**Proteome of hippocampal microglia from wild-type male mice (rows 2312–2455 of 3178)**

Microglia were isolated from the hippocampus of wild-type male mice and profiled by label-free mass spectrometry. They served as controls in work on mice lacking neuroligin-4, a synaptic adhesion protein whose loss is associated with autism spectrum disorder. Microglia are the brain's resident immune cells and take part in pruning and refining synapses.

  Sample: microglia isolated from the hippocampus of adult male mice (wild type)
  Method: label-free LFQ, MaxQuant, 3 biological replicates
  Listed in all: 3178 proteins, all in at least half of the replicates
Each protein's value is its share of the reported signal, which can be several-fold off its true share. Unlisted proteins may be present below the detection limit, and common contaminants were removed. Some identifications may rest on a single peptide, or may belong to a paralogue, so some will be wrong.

{"Gene": "Psip1", "Description": "PC4 and SFRS1-interacting protein", "Amount (ppm)": 29, "Detected in": "3/3"}
{"Gene": "Fah", "Description": "Fumarylacetoacetase", "Amount (ppm)": 29, "Detected in": "3/3"}
{"Gene": "Camk2b", "Description": "Calcium/calmodulin-dependent protein kinase type II subunit beta", "Amount (ppm)": 29, "Detected in": "2/3"}
{"Gene": "Dnajc9", "Description": "DnaJ homolog subfamily C member 9", "Amount (ppm)": 29, "Detected in": "3/3"}
{"Gene": "Nid2", "Description": "Nidogen-2", "Amount (ppm)": 29, "Detected in": "3/3"}
{"Gene": "Dctn4", "Description": "Dynactin subunit 4", "Amount (ppm)": 29, "Detected in": "3/3"}
{"Gene": "Rcn1", "Description": "Reticulocalbin-1", "Amount (ppm)": 29, "Detected in": "3/3"}
{"Gene": "Wdr18", "Description": "WD repeat-containing protein 18", "Amount (ppm)": 29, "Detected in": "3/3"}
{"Gene": "Mia3", "Description": "Transport and Golgi organization protein 1 homolog", "Amount (ppm)": 29, "Detected in": "3/3"}
{"Gene": "Safb", "Description": "Scaffold attachment factor B1", "Amount (ppm)": 29, "Detected in": "3/3"}
{"Gene": "Hebp1", "Description": "Heme-binding protein 1", "Amount (ppm)": 29, "Detected in": "3/3"}
{"Gene": "Pcbp3", "Description": "Poly(rC)-binding protein 3", "Amount (ppm)": 29, "Detected in": "3/3"}
{"Gene": "Golga3", "Description": "Golgin subfamily A member 3", "Amount (ppm)": 29, "Detected in": "3/3"}
{"Gene": "Bmp2k", "Description": "BMP-2-inducible protein kinase", "Amount (ppm)": 29, "Detected in": "3/3"}
{"Gene": "Vac14", "Description": "Protein VAC14 homolog", "Amount (ppm)": 29, "Detected in": "3/3"}
{"Gene": "Nadk2", "Description": "NAD kinase 2, mitochondrial", "Amount (ppm)": 29, "Detected in": "3/3"}
{"Gene": "Cdkn2aip", "Description": "CDKN2A-interacting protein", "Amount (ppm)": 29, "Detected in": "3/3"}
{"Gene": "Ctnnal1", "Description": "Alpha-catulin", "Amount (ppm)": 29, "Detected in": "3/3"}
{"Gene": "Gm45808", "Description": "Predicted gene 45808", "Amount (ppm)": 29, "Detected in": "3/3"}
{"Gene": "Myo5b", "Description": "Unconventional myosin-Vb", "Amount (ppm)": 29, "Detected in": "3/3"}
{"Gene": "Col6a1", "Description": "Collagen alpha-1(VI) chain", "Amount (ppm)": 29, "Detected in": "3/3"}
{"Gene": "Exosc7", "Description": "Exosome complex exonuclease RRP42", "Amount (ppm)": 29, "Detected in": "3/3"}
{"Gene": "Stat6", "Description": "Signal transducer and transcription activator 6", "Amount (ppm)": 29, "Detected in": "3/3"}
{"Gene": "Pbxip1", "Description": "Pre-B-cell leukemia transcription factor-interacting protein 1", "Amount (ppm)": 28, "Detected in": "3/3"}
{"Gene": "Syap1", "Description": "Synapse-associated protein 1", "Amount (ppm)": 28, "Detected in": "3/3"}
{"Gene": "Wdr45b", "Description": "WD repeat domain phosphoinositide-interacting protein 3", "Amount (ppm)": 28, "Detected in": "3/3"}
{"Gene": "Tatdn1", "Description": "Deoxyribonuclease TATDN1", "Amount (ppm)": 28, "Detected in": "3/3"}
{"Gene": "Fbl", "Description": "rRNA 2'-O-methyltransferase fibrillarin", "Amount (ppm)": 28, "Detected in": "3/3"}
{"Gene": "Synj1", "Description": "Synaptojanin-1", "Amount (ppm)": 28, "Detected in": "3/3"}
{"Gene": "Eno3", "Description": "Beta-enolase", "Amount (ppm)": 28, "Detected in": "3/3"}
{"Gene": "Mospd2", "Description": "Motile sperm domain-containing protein 2", "Amount (ppm)": 28, "Detected in": "3/3"}
{"Gene": "Mtnd5", "Description": "NADH-ubiquinone oxidoreductase chain 5", "Amount (ppm)": 28, "Detected in": "3/3"}
{"Gene": "Naglu", "Description": "Alpha-N-acetylglucosaminidase", "Amount (ppm)": 28, "Detected in": "3/3"}
{"Gene": "Snx9", "Description": "Sorting nexin-9", "Amount (ppm)": 28, "Detected in": "3/3"}
{"Gene": "Mrrf", "Description": "Ribosome-recycling factor, mitochondrial", "Amount (ppm)": 28, "Detected in": "3/3"}
{"Gene": "Gbp3", "Description": "Guanylate-binding protein 3", "Amount (ppm)": 28, "Detected in": "3/3"}
{"Gene": "Stim2", "Description": "Stromal interaction molecule 2", "Amount (ppm)": 28, "Detected in": "3/3"}
{"Gene": "Smarcc1", "Description": "SWI/SNF complex subunit SMARCC1", "Amount (ppm)": 28, "Detected in": "3/3"}
{"Gene": "Ncstn", "Description": "Nicastrin", "Amount (ppm)": 28, "Detected in": "3/3"}
{"Gene": "Tpk1", "Description": "Thiamine pyrophosphokinase 1", "Amount (ppm)": 28, "Detected in": "3/3"}
{"Gene": "Tbcb", "Description": "Tubulin-folding cofactor B", "Amount (ppm)": 28, "Detected in": "3/3"}
{"Gene": "Gtf2f2", "Description": "General transcription factor IIF subunit 2", "Amount (ppm)": 28, "Detected in": "3/3"}
{"Gene": "Adi1", "Description": "Acireductone dioxygenase", "Amount (ppm)": 28, "Detected in": "3/3"}
{"Gene": "Adgre1", "Description": "Adhesion G protein-coupled receptor E1", "Amount (ppm)": 28, "Detected in": "3/3"}
{"Gene": "Apool", "Description": "MICOS complex subunit Mic27", "Amount (ppm)": 28, "Detected in": "3/3"}
{"Gene": "Gna11", "Description": "Guanine nucleotide-binding protein subunit alpha-11", "Amount (ppm)": 28, "Detected in": "3/3"}
{"Gene": "Rpl19", "Description": "Large ribosomal subunit protein eL19", "Amount (ppm)": 28, "Detected in": "3/3"}
{"Gene": "Exosc10", "Description": "Exosome complex component 10", "Amount (ppm)": 28, "Detected in": "3/3"}
{"Gene": "Gabpa", "Description": "GA-binding protein alpha chain", "Amount (ppm)": 28, "Detected in": "3/3"}
{"Gene": "Chmp1b1/Chmp1b2", "Description": "Charged multivesicular body protein 1B1", "Amount (ppm)": 27, "Detected in": "3/3"}
{"Gene": "Nop16", "Description": "Nucleolar protein 16", "Amount (ppm)": 27, "Detected in": "3/3"}
{"Gene": "Gid8", "Description": "Glucose-induced degradation protein 8 homolog", "Amount (ppm)": 27, "Detected in": "3/3"}
{"Gene": "Hspa13", "Description": "Heat shock 70 kDa protein 13", "Amount (ppm)": 27, "Detected in": "3/3"}
{"Gene": "Brox", "Description": "BRO1 domain-containing protein BROX", "Amount (ppm)": 27, "Detected in": "3/3"}
{"Gene": "Fcgrt", "Description": "IgG receptor FcRn large subunit p51", "Amount (ppm)": 27, "Detected in": "3/3"}
{"Gene": "Nrf1", "Description": "Nuclear respiratory factor 1", "Amount (ppm)": 27, "Detected in": "3/3"}
{"Gene": "Scyl2", "Description": "SCY1-like protein 2", "Amount (ppm)": 27, "Detected in": "3/3"}
{"Gene": "Cdk5rap3", "Description": "CDK5 regulatory subunit-associated protein 3", "Amount (ppm)": 27, "Detected in": "3/3"}
{"Gene": "Thoc7", "Description": "THO complex subunit 7 homolog", "Amount (ppm)": 27, "Detected in": "3/3"}
{"Gene": "Pde2a", "Description": "cGMP-dependent 3',5'-cyclic phosphodiesterase", "Amount (ppm)": 27, "Detected in": "2/3"}
{"Gene": "Vps52", "Description": "Vacuolar protein sorting-associated protein 52 homolog", "Amount (ppm)": 27, "Detected in": "3/3"}
{"Gene": "Spcs2", "Description": "Signal peptidase complex subunit 2", "Amount (ppm)": 27, "Detected in": "3/3"}
{"Gene": "Septin5", "Description": "Septin-5", "Amount (ppm)": 27, "Detected in": "3/3"}
{"Gene": "Oplah", "Description": "5-oxoprolinase", "Amount (ppm)": 27, "Detected in": "3/3"}
{"Gene": "Prps1l1", "Description": "ribose-phosphate diphosphokinase", "Amount (ppm)": 27, "Detected in": "3/3"}
{"Gene": "Emc3", "Description": "ER membrane protein complex subunit 3", "Amount (ppm)": 27, "Detected in": "2/3"}
{"Gene": "Trappc3", "Description": "Trafficking protein particle complex subunit 3", "Amount (ppm)": 27, "Detected in": "3/3"}
{"Gene": "Vti1b", "Description": "Vesicle transport through interaction with t-SNAREs homolog 1B", "Amount (ppm)": 27, "Detected in": "3/3"}
{"Gene": "Nup85", "Description": "Nuclear pore complex protein Nup85", "Amount (ppm)": 27, "Detected in": "3/3"}
{"Gene": "Wdr54", "Description": "WD repeat-containing protein 54", "Amount (ppm)": 27, "Detected in": "3/3"}
{"Gene": "Denr", "Description": "Density-regulated protein", "Amount (ppm)": 27, "Detected in": "3/3"}
{"Gene": "Zc3h4", "Description": "Zinc finger CCCH domain-containing protein 4", "Amount (ppm)": 27, "Detected in": "3/3"}
{"Gene": "Fam3c", "Description": "Protein FAM3C", "Amount (ppm)": 27, "Detected in": "3/3"}
{"Gene": "Pygl", "Description": "Glycogen phosphorylase, liver form", "Amount (ppm)": 27, "Detected in": "3/3"}
{"Gene": "Neu4", "Description": "Sialidase-4", "Amount (ppm)": 27, "Detected in": "3/3"}
{"Gene": "Rbm26", "Description": "RNA-binding protein 26", "Amount (ppm)": 27, "Detected in": "3/3"}
{"Gene": "Oard1", "Description": "ADP-ribose glycohydrolase OARD1", "Amount (ppm)": 27, "Detected in": "3/3"}
{"Gene": "Sympk", "Description": "Symplekin", "Amount (ppm)": 27, "Detected in": "3/3"}
{"Gene": "Ythdf2", "Description": "YTH domain-containing family protein 2", "Amount (ppm)": 27, "Detected in": "3/3"}
{"Gene": "Akt1", "Description": "RAC-alpha serine/threonine-protein kinase", "Amount (ppm)": 27, "Detected in": "3/3"}
{"Gene": "Ints14", "Description": "Integrator complex subunit 14", "Amount (ppm)": 26, "Detected in": "3/3"}
{"Gene": "Arf6", "Description": "ADP-ribosylation factor 6", "Amount (ppm)": 26, "Detected in": "3/3"}
{"Gene": "Pmpca", "Description": "Mitochondrial-processing peptidase subunit alpha", "Amount (ppm)": 26, "Detected in": "3/3"}
{"Gene": "Rasa1", "Description": "Ras GTPase-activating protein 1", "Amount (ppm)": 26, "Detected in": "3/3"}
{"Gene": "Ash2l", "Description": "Set1/Ash2 histone methyltransferase complex subunit ASH2", "Amount (ppm)": 26, "Detected in": "3/3"}
{"Gene": "Setd2", "Description": "Histone-lysine N-methyltransferase SETD2", "Amount (ppm)": 26, "Detected in": "3/3"}
{"Gene": "Rnf213", "Description": "E3 ubiquitin-protein ligase RNF213", "Amount (ppm)": 26, "Detected in": "3/3"}
{"Gene": "Chchd10", "Description": "Coiled-coil-helix-coiled-coil-helix domain containing 10", "Amount (ppm)": 26, "Detected in": "3/3"}
{"Gene": "Ergic1", "Description": "Endoplasmic reticulum-Golgi intermediate compartment protein 1", "Amount (ppm)": 26, "Detected in": "3/3"}
{"Gene": "Exoc3", "Description": "Exocyst complex component 3", "Amount (ppm)": 26, "Detected in": "3/3"}
{"Gene": "Fbxo22", "Description": "F-box only protein 22", "Amount (ppm)": 26, "Detected in": "3/3"}
{"Gene": "Rhob", "Description": "Rho-related GTP-binding protein RhoB", "Amount (ppm)": 26, "Detected in": "3/3"}
{"Gene": "Rbm15", "Description": "RNA-binding protein 15", "Amount (ppm)": 26, "Detected in": "3/3"}
{"Gene": "Jup", "Description": "Junction plakoglobin", "Amount (ppm)": 26, "Detected in": "3/3"}
{"Gene": "Rtn4ip1", "Description": "NAD(P)H oxidoreductase RTN4IP1, mitochondrial", "Amount (ppm)": 26, "Detected in": "3/3"}
{"Gene": "Bag3", "Description": "BAG family molecular chaperone regulator 3", "Amount (ppm)": 26, "Detected in": "3/3"}
{"Gene": "Fam50a", "Description": "Protein FAM50A", "Amount (ppm)": 26, "Detected in": "3/3"}
{"Gene": "Nrbp1", "Description": "Nuclear receptor-binding protein", "Amount (ppm)": 26, "Detected in": "3/3"}
{"Gene": "Fnbp1l", "Description": "Formin-binding protein 1-like", "Amount (ppm)": 26, "Detected in": "3/3"}
{"Gene": "Xdh", "Description": "Xanthine dehydrogenase/oxidase", "Amount (ppm)": 26, "Detected in": "3/3"}
{"Gene": "Arid1a", "Description": "AT-rich interactive domain-containing protein 1A", "Amount (ppm)": 26, "Detected in": "3/3"}
{"Gene": "Itpr2", "Description": "Inositol 1,4,5-trisphosphate-gated calcium channel ITPR2", "Amount (ppm)": 26, "Detected in": "3/3"}
{"Gene": "Swi5", "Description": "DNA repair protein SWI5 homolog", "Amount (ppm)": 26, "Detected in": "3/3"}
{"Gene": "P2rx7", "Description": "P2X purinoceptor 7", "Amount (ppm)": 26, "Detected in": "3/3"}
{"Gene": "Pin4", "Description": "Peptidyl-prolyl cis-trans isomerase NIMA-interacting 4", "Amount (ppm)": 26, "Detected in": "3/3"}
{"Gene": "Trip11", "Description": "Thyroid hormone receptor interactor 11", "Amount (ppm)": 26, "Detected in": "3/3"}
{"Gene": "Scrib", "Description": "Protein scribble homolog", "Amount (ppm)": 26, "Detected in": "3/3"}
{"Gene": "Dnajc10", "Description": "DnaJ homolog subfamily C member 10", "Amount (ppm)": 26, "Detected in": "3/3"}
{"Gene": "Uchl5", "Description": "Ubiquitin carboxyl-terminal hydrolase isozyme L5", "Amount (ppm)": 26, "Detected in": "3/3"}
{"Gene": "Vps37c", "Description": "Vacuolar protein sorting-associated protein 37C", "Amount (ppm)": 26, "Detected in": "3/3"}
{"Gene": "Nek7", "Description": "Serine/threonine-protein kinase Nek7", "Amount (ppm)": 25, "Detected in": "3/3"}
{"Gene": "Sord", "Description": "Sorbitol dehydrogenase", "Amount (ppm)": 25, "Detected in": "2/3"}
{"Gene": "Nek9", "Description": "Serine/threonine-protein kinase Nek9", "Amount (ppm)": 25, "Detected in": "3/3"}
{"Gene": "Ogt", "Description": "UDP-N-acetylglucosamine--peptide N-acetylglucosaminyltransferase 110 kDa subunit", "Amount (ppm)": 25, "Detected in": "3/3"}
{"Gene": "Sephs2", "Description": "Selenide, water dikinase 2", "Amount (ppm)": 25, "Detected in": "3/3"}
{"Gene": "Dnm1", "Description": "Dynamin-1", "Amount (ppm)": 25, "Detected in": "3/3"}
{"Gene": "Polr2g", "Description": "DNA-directed RNA polymerase II subunit RPB7", "Amount (ppm)": 25, "Detected in": "2/3"}
{"Gene": "Prpf4", "Description": "U4/U6 small nuclear ribonucleoprotein Prp4", "Amount (ppm)": 25, "Detected in": "2/3"}
{"Gene": "Setd3", "Description": "Actin-histidine N-methyltransferase", "Amount (ppm)": 25, "Detected in": "3/3"}
{"Gene": "Cep135", "Description": "Centrosomal protein of 135 kDa", "Amount (ppm)": 25, "Detected in": "2/3"}
{"Gene": "Cpox", "Description": "Oxygen-dependent coproporphyrinogen-III oxidase, mitochondrial", "Amount (ppm)": 25, "Detected in": "3/3"}
{"Gene": "Slc25a10", "Description": "Mitochondrial dicarboxylate carrier", "Amount (ppm)": 25, "Detected in": "2/3"}
{"Gene": "Sypl1", "Description": "Synaptophysin-like protein 1", "Amount (ppm)": 25, "Detected in": "3/3"}
{"Gene": "Nfatc1", "Description": "Nuclear factor of activated T-cells, cytoplasmic 1", "Amount (ppm)": 25, "Detected in": "3/3"}
{"Gene": "Hs1bp3", "Description": "HCLS1-binding protein 3", "Amount (ppm)": 25, "Detected in": "3/3"}
{"Gene": "Ptk2b", "Description": "Protein-tyrosine kinase 2-beta", "Amount (ppm)": 25, "Detected in": "3/3"}
{"Gene": "Abcf1", "Description": "ATP-binding cassette sub-family F member 1", "Amount (ppm)": 25, "Detected in": "3/3"}
{"Gene": "Nfu1", "Description": "NFU1 iron-sulfur cluster scaffold homolog, mitochondrial", "Amount (ppm)": 25, "Detected in": "3/3"}
{"Gene": "Map1lc3a", "Description": "Microtubule-associated protein 1 light chain 3 alpha", "Amount (ppm)": 25, "Detected in": "2/3"}
{"Gene": "Ifi30", "Description": "Gamma-interferon-inducible lysosomal thiol reductase", "Amount (ppm)": 25, "Detected in": "3/3"}
{"Gene": "Cavin2", "Description": "Caveolae-associated protein 2", "Amount (ppm)": 25, "Detected in": "3/3"}
{"Gene": "Snap47", "Description": "Synaptosomal-associated protein 47", "Amount (ppm)": 25, "Detected in": "3/3"}
{"Gene": "Coa7", "Description": "Cytochrome c oxidase assembly factor 7", "Amount (ppm)": 25, "Detected in": "3/3"}
{"Gene": "Arglu1", "Description": "Arginine and glutamate-rich protein 1", "Amount (ppm)": 25, "Detected in": "3/3"}
{"Gene": "Dpysl3", "Description": "Dihydropyrimidinase-like 3", "Amount (ppm)": 25, "Detected in": "3/3"}
{"Gene": "Fam162a", "Description": "Protein FAM162A", "Amount (ppm)": 25, "Detected in": "3/3"}
{"Gene": "Rbbp5", "Description": "Retinoblastoma-binding protein 5", "Amount (ppm)": 25, "Detected in": "3/3"}
{"Gene": "Pfdn4", "Description": "Prefoldin subunit 4", "Amount (ppm)": 25, "Detected in": "2/3"}
{"Gene": "Cask", "Description": "Peripheral plasma membrane protein CASK", "Amount (ppm)": 24, "Detected in": "3/3"}
{"Gene": "Tmod1", "Description": "Tropomodulin-1", "Amount (ppm)": 24, "Detected in": "3/3"}
{"Gene": "Tfip11", "Description": "Tuftelin-interacting protein 11", "Amount (ppm)": 24, "Detected in": "3/3"}
{"Gene": "Cnpy4", "Description": "Protein canopy homolog 4", "Amount (ppm)": 24, "Detected in": "3/3"}
{"Gene": "Sgsh", "Description": "Heparan N-sulfatase", "Amount (ppm)": 24, "Detected in": "3/3"}
{"Gene": "Synj2bp", "Description": "Synaptojanin-2-binding protein", "Amount (ppm)": 24, "Detected in": "3/3"}